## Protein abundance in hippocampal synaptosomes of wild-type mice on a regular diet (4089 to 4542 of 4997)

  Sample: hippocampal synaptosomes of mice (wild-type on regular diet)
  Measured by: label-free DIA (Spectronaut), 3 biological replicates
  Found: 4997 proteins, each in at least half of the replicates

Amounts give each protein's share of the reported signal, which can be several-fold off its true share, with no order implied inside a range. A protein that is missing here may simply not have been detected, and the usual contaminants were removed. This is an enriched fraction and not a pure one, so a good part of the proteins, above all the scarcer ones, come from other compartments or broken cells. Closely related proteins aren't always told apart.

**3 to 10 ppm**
gene,annotated_in
Aars2,mitochondrion
Abca2,endosome membrane and lysosome
Abca3,endosome and multivesicular body membrane
Abcb9,lysosome
Abhd5,cytoplasm and lipid droplet
Acox3,peroxisome
Actl6b,nucleus
Acvr1,membrane
Adam9,cell membrane
Adcy3,cell membrane and cell projection
Adpgk,secreted
Adra1b,nucleus and cell membrane
Adss1,cytoplasm and membrane
Ago1,cytoplasm and p-body
Agtpbp1,cytoplasm and cytosol
Ahsg,secreted
Aimp2,cytoplasm and cytosol
Aldh3b1,cell membrane
Alg1,endoplasmic reticulum
Alg5,endoplasmic reticulum
Alyref,nucleus and cytoplasm
Angel2,
Ankrd46,membrane
Ano10,cell membrane
Ap1s2,Golgi and cytoplasmic vesicle membrane
Apip,cytoplasm
Arhgef18,cytoplasm and cytoskeleton
Arhgef6,cell projection and lamellipodium
Arih2,nucleus and cytoplasm
Arl6,cell projection and cilium membrane
Arsa,endoplasmic reticulum and lysosome
Arxes1/Arxes2,endoplasmic reticulum
Asph,endoplasmic reticulum and sarcoplasmic reticulum membrane
Atg13,cytoplasm and cytosol
Atg14,cytoplasm and endoplasmic reticulum
Atg2a,preautophagosomal structure membrane and lipid droplet
Atg4b,cytoplasm and cytosol
Atp23,
Azi2,cytoplasm
Bace1,cell membrane and Golgi
Bag2,
Bicd1,Golgi
Birc6,Golgi and endosome
Bloc1s1,mitochondrion and cytoplasm
Bltp2,cell membrane and endoplasmic reticulum
Bmp3,secreted
Borcs6,lysosome
Bpnt2,Golgi
Cand2,nucleus
Capn7,nucleus
Caskin2,cytoplasm
Casp3,cytoplasm
Cast,
Ccdc25,cell membrane and endomembrane system
Ccdc85a,cell junction and adherens junction
Ccdc85c,cell junction and tight junction
Ccn3,secreted and cytoplasm
Ccp110,cytoplasm and cytoskeleton
Cdc42bpa,cytoplasm and cell projection
Cdc42ep1,endomembrane system and cytoplasm
Cdh12,cell membrane
Cdk5rap3,endoplasmic reticulum and cytoplasm
Cdkn1b,nucleus and cytoplasm
Cfap36,nucleus and cytoplasm
Clcn7,lysosome
Clpx,mitochondrion
Cmc4,mitochondrion
Cnot2,cytoplasm and nucleus
Coq4,mitochondrion
Cpeb4,cytoplasm and cell projection
Cpped1,cytoplasm
Crot,peroxisome
Cryzl2,
Csmd3,cell membrane
Ctdsp1,nucleus
Ctsa,lysosome
Ctss,lysosome and secreted
Ctsz,lysosome
Cttnbp2nl,cell projection and lamellipodium
Cuedc1,
Cul4a,
Cul4b,cytoplasm and nucleus
Cul9,cytoplasm
Cygb,cytoplasm and nucleus
Cyp2d11,endoplasmic reticulum and microsome membrane
Cyp2d26,endoplasmic reticulum and microsome membrane
Daglb,cell membrane
Dapk1,
Dazap1,cytoplasm and nucleus
Dbndd1,
Dcaf6,nucleus
Dctn6,cytoplasm and cytoskeleton
Ddr1,cell membrane
Ddx39b,nucleus and cytoplasm
Desi1,cytoplasm and nucleus
Dhx29,cytoplasm
Dipk1b,endoplasmic reticulum
Disp2,membrane
Dock10,nucleus and cytoplasm
Dpy19l1,endoplasmic reticulum
Dpy30,nucleus and Golgi
Dscaml1,cell membrane and synapse
Dusp10,cytoplasm and nucleus
Dync2i2,cytoplasm and cytoskeleton
Ecpas,endoplasmic reticulum and endosome
Edc3,cytoplasm and p-body
Edc4,cytoplasm and p-body
Eefsec,cytoplasm and nucleus
Eepd1,
Eif1ax,cytoplasm
Eif2b1,cytoplasm and cytosol
Eif2b4,cytoplasm and cytosol
Eif3d,cytoplasm
Eif3g,cytoplasm and nucleus
Eif3k,nucleus and cytoplasm
Eif3l,cytoplasm
Elp1,cytoplasm and nucleus
Elp2,cytoplasm and nucleus
Elp3,cytoplasm and nucleus
Eml5,cytoplasm and cytoskeleton
Entpd4,cytoplasmic vesicle and autophagosome membrane
Eny2,nucleus and nucleoplasm
Epb41l4b,cytoplasm and cell junction
Erh,nucleus
Fam107a,nucleus and cytoplasm
Fam110b,cytoplasm and cytoskeleton
Fam234a,membrane
Fam3c,secreted and cytoplasmic vesicle
Faxc,membrane
Fcho1,membrane and clathrin-coated pit
Fcho2,membrane and clathrin-coated pit
Ferry3,cytoplasm and early endosome
Fez1,cytoplasm and cytoskeleton
Fgfr3,cell membrane and cytoplasmic vesicle
Fhip2a,
Fig4,endosome membrane
Fkbp5,cytoplasm and nucleus
Flnb,cytoplasm and cell cortex
Flrt3,cell membrane and presynaptic cell membrane
Fnta,
Foxred1,mitochondrion
Frmd4a,cytoplasm and cytoskeleton
Frmd5,cell junction and adherens junction
Frmd8,cytoplasm and cytosol
Frs2,membrane
Fundc1,mitochondrion
Gab2,cytoplasm and cell membrane
Gabrb2,postsynaptic cell membrane and cell membrane
Gamt,cell projection and microvillus
Garnl3,
Gatm,mitochondrion
Gca,cytoplasm and cytoplasmic granule membrane
Gcc2,cytoplasm and Golgi
Get1,endoplasmic reticulum
Gfpt1,
Glmn,
Gls2,mitochondrion
Gm2a,lysosome
Gna12,cell membrane and lateral cell membrane
Golph3,Golgi and mitochondrion
Gosr2,Golgi and endoplasmic reticulum
Gpc6,cell membrane and secreted
Gramd4,mitochondrion and endoplasmic reticulum
Grb10,cytoplasm
Gskip,cytoplasm and nucleus
Gtpbp8,
Habp4,nucleus and cytoplasm
Hacl1,peroxisome
Hapln3,secreted and extracellular space
Hbs1l,cytoplasm
Hectd3,cytoplasm and perinuclear region
Hemk2,nucleus
Hnrnpa0,nucleus
Hopx,nucleus and cytoplasm
Htra1,cell membrane and secreted
Ift46,cytoplasm and cytoskeleton
Itga6,cell membrane
Itgam,cell membrane and membrane raft
Jph1,cell membrane and endoplasmic reticulum
Kcnc4,membrane
Kcnh2,cell membrane
Kcnip3,cytoplasm and cell membrane
Kcnn2,membrane and cytoplasm
Kctd4,
Kctd6,cytoplasm and myofibril
Khdrbs1,nucleus and cytoplasm
Kiaa0319,cell membrane and early endosome membrane
Kiaa0319l,cytoplasmic granule membrane and Golgi
Kiaa2013,membrane
Kirrel3,cell membrane and cell projection
Klhl3,cytoplasm and cytosol
Lamp5,cytoplasmic vesicle membrane and cell membrane
Larp6,cytoplasm and nucleus
Ldah,lipid droplet and endoplasmic reticulum
Lemd2,nucleus and cytoplasm
Lgi4,secreted
Lgmn,lysosome
Limk1,cytoplasm and nucleus
Lipt1,mitochondrion
Lpcat2,endoplasmic reticulum and Golgi
Lpin2,nucleus and cytoplasm
Lpp,nucleus and cytoplasm
Lrp11,membrane
Lrrfip2,
Lrrn1,membrane
Lrrtm3,cell membrane and postsynaptic cell membrane
Lss,endoplasmic reticulum
Luzp1,cytoplasm and cytoskeleton
Luzp2,secreted
Lyrm9,
Lyst,cytoplasm
Lztr1,endomembrane system and recycling endosome
Maco1,rough endoplasmic reticulum membrane and nucleus
Man1b1,endoplasmic reticulum
Map3k12,cytoplasm and cell membrane
Map3k7,cytoplasm and cell membrane
Map4k2,cytoplasm and basolateral cell membrane
Mapkap1,cell membrane and endoplasmic reticulum
Mars1,cytoplasm and cytosol
Mavs,mitochondrion and peroxisome
Mblac1,cytoplasm and cytosol
Mcam,membrane
Megf8,membrane
Metap1,cytoplasm
Mfap3l,cell membrane and nucleus
Mgrn1,early endosome and cytoplasm
Mia2,endoplasmic reticulum
Micall1,recycling endosome membrane and late endosome membrane
Mid1ip1,nucleus and cytoplasm
Mindy2,
Mios,lysosome
Mob1b,cytoplasm and nucleus
Mob2,nucleus and cytoplasm
Mpdz,cell membrane and apical cell membrane
Mrpl20,mitochondrion
Mrpl44,mitochondrion
Mrpl54,mitochondrion
Mrps11,mitochondrion
Mrps18b,mitochondrion
Mrps2,mitochondrion
Mrtfa,cytoplasm and nucleus
Mtmr14,cytoplasm
Mtmr6,cytoplasm and endoplasmic reticulum
Mto1,mitochondrion
Mul1,mitochondrion and peroxisome
Mvb12b,endosome and late endosome membrane
Myo16,cytoplasm
Myorg,nucleus and endoplasmic reticulum
Myrip,cytoplasm and perinuclear region
Naa50,cytoplasm and nucleus
Nckap1l,membrane and cytoplasm
Nectin2,cell membrane
Nek7,nucleus and cytoplasm
Nek9,cytoplasm and nucleus
Neurl1,cytoplasm and perinuclear region
Neurl4,cytoplasm and cytoskeleton
Nherf2,endomembrane system and nucleus
Nhlrc2,cytoplasm and cytosol
Nhsl3,
Nos1ap,cell projection and filopodium
Nova1,nucleus
Nqo2,cytoplasm
Nrp1,mitochondrion and cell membrane
Nt5c1a,cytoplasm
Nt5c2,cytoplasm and cytosol
Nubp1,cytoplasm and nucleus
Nubp2,nucleus and cytoplasm
Nudcd1,cytoplasm and nucleus
Nudt17,
Os9,endoplasmic reticulum
Osbpl9,late endosome membrane and Golgi
P4htm,endoplasmic reticulum
Pank1,nucleus and nucleolus
Pcm1,cytoplasm and cytoskeleton
Pcmtd1,cytoplasm and membrane
Pcnp,nucleus
Pdcl,cell projection and cilium
Pdlim4,cytoplasm and cytoskeleton
Pex16,peroxisome
Pgap1,endoplasmic reticulum
Phldb1,
Phyh,peroxisome
Pip5k1a,cell membrane and cytoplasm
Pja1,
Pla2g6,cytoplasm and cell membrane
Plat,secreted and extracellular space
Pld2,cell membrane
Plekho2,
Plin3,lipid droplet and endosome membrane
Plpp7,nucleus and endoplasmic reticulum
Plxna3,cell membrane
Pmch,secreted
Pnck,cytoplasm and nucleus
Pomk,endoplasmic reticulum
Ppp1r14a,cytoplasm
Ppp1r16a,cell membrane
Ppp6r1,cytoplasm
Prex2,
Prkab2,
Prkcz,cytoplasm and endosome
Prmt3,cytoplasm and cytosol
Prpf19,nucleus and nucleoplasm
Psd2,cell membrane and cell projection
Psen1,endoplasmic reticulum and Golgi
Ptbp2,nucleus
Ptcd3,mitochondrion
Ptgs1,microsome membrane and endoplasmic reticulum
Ptprk,membrane
Ptrh1,
Puf60,nucleus
Pum1,cytoplasm and p-body
Purg,nucleus
Pym1,cytoplasm and nucleus
R3hcc1,
Rab28,cell membrane and cytoplasm
Rae1,cytoplasm and nucleus
Rai14,cytoplasm and cytoskeleton
Ranbp10,cytoplasm and nucleus
Ranbp6,cytoplasm and nucleus
Rasa2,cell membrane
Rasgrp2,cytoplasm and cytosol
Rbsn,cell membrane and early endosome membrane
Rem2,cell membrane
Rgs9,membrane
Rhbdd2,Golgi
Rhbdf1,endoplasmic reticulum and Golgi
Rit2,nucleus and cell membrane
Rnf112,membrane and cytoplasm
Rnf114,cytoplasm and nucleus
Rnf123,cytoplasm
Rnf13,endoplasmic reticulum and late endosome membrane
Rnf170,endoplasmic reticulum
Rnf31,cytoplasm
Rpe,
Rpl22l1,
Rps6kc1,cytoplasm and membrane
Rusc2,cytoplasm and cytosol
S100a16,nucleus and nucleolus
Saraf,endoplasmic reticulum
Sash1,cytoplasm
Sbds,cytoplasm and nucleus
Scn3b,cell membrane
Scrn2,
Sec11a,endoplasmic reticulum
Sec61a1,endoplasmic reticulum
Seh1l,chromosome and centromere
Selenof,endoplasmic reticulum
Sema6b,cell membrane
Sephs2,
Serpinh1,endoplasmic reticulum
Set,cytoplasm and cytosol
Sgpl1,endoplasmic reticulum
Sh2d3c,cytoplasm and cell membrane
Sharpin,cytoplasm and cytosol
Shc2,
Shf,
Shoc2,cytoplasm and nucleus
Sidt1,membrane
Sipa1l3,apical cell membrane
Slc18a3,cytoplasmic vesicle and secretory vesicle
Slc1a1,cell membrane and apical cell membrane
Slc25a44,mitochondrion
Slc43a2,cell membrane and basolateral cell membrane
Slc4a2,apical cell membrane and basolateral cell membrane
Slc5a3,apical cell membrane and basolateral cell membrane
Slc6a8,cell membrane and apical cell membrane
Slc7a1,cell membrane
Slitrk4,membrane and cell membrane
Smg9,
Smpd2,cell membrane
Snx11,cell membrane and endosome
Snx17,cytoplasm and early endosome
Snx32,
Snx9,cytoplasmic vesicle membrane and cell membrane
Sowahb,
Spag7,nucleus
Sparc,secreted and extracellular space
Spcs2,endoplasmic reticulum
Specc1l,cytoplasm and cytoskeleton
Spred3,cell membrane
Srp54,nucleus and cytoplasm
Srxn1,cytoplasm
St3gal5,Golgi
Stambpl1,
Stat3,cytoplasm and nucleus
Stat5b,cytoplasm and nucleus
Surf4,endoplasmic reticulum and Golgi
Swap70,cytoplasm and cell membrane
Syap1,cytoplasm and perinuclear region
Syt13,cytoplasmic vesicle membrane
Sytl2,melanosome membrane and cell membrane
Szrd1,
Tab3,
Tafa1,secreted
Tagln2,
Tatdn1,nucleus
Tbc1d13,membrane and cytoplasm
Tbc1d23,Golgi and cytoplasmic vesicle
Tbkbp1,
Tbl1xr1,nucleus
TCAIM,mitochondrion
Tceal3,nucleus
Tesk1,cytoplasm and perinuclear region
Th,cytoplasm and perinuclear region
Tmem143,membrane
Tmem151a,endoplasmic reticulum and cell projection
Tmem169,membrane
Tmem200a,membrane
Tmem237,membrane and cell projection
Tmem35a,peroxisome and cytoplasmic vesicle
Tmem51,membrane
Tmem63b,cell membrane and endoplasmic reticulum
Tmem87a,cell membrane and Golgi
Tnip1,cytoplasm and nucleus
Tor1aip1,nucleus
Tpgs1,cytoplasm and cytoskeleton
Trip12,nucleus and nucleoplasm
Tspan13,membrane
Tspan5,cell membrane
Tspan6,membrane
Ttc39b,
Ttc9c,
Ttl,
Txlna,
Uba6,
Ube2h,
Ube2j1,endoplasmic reticulum
Ubp1,nucleus
Ubxn4,endoplasmic reticulum and nucleus
Uevld,
Ufsp2,endoplasmic reticulum and cytoplasm
Unc119,cytoplasm and cytoskeleton
Unc80,cell membrane and cell projection
Uprt,cytoplasm and nucleus
Use1,endoplasmic reticulum
Usp10,cytoplasm and nucleus
Usp13,cytoplasm
Usp20,cytoplasm and endoplasmic reticulum
Usp33,cytoplasm and perinuclear region
Vezt,cell membrane and cell projection
Vwc2,secreted and extracellular space
Vwc2l,secreted and synapse
Washc5,cytoplasm and cytosol
Wwc2,cytoplasm and cytosol
Wwp1,cytoplasm and cell membrane
Wwp2,nucleus
Xpo5,nucleus and cytoplasm
Ybx1,cytoplasm and nucleus
Yif1b,endoplasmic reticulum and Golgi
Yrdc,cytoplasm and mitochondrion
Ythdf3,cytoplasm and cytosol
Zdhhc8,Golgi and mitochondrion
Zfand1,cytoplasm and stress granule
Znfx1,mitochondrion and cytoplasm